== KIF4A Chromosome-associated kinesin KIF4A, Bos taurus ==

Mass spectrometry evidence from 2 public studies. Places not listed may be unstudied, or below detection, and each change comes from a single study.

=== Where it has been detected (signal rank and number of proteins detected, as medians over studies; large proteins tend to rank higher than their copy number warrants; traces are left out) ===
* 4-6 cell embryo: no. 450 of 1600 (1 study)
* 8-12 cell embryo: no. 820 of 1600 (1 study)
* MDBK cells (Bos taurus with Caprine alphaherpesvirus 1): no. 1700 of 3100 (1 study)
* MDBK cells: no. 1700 of 3100 (1 study)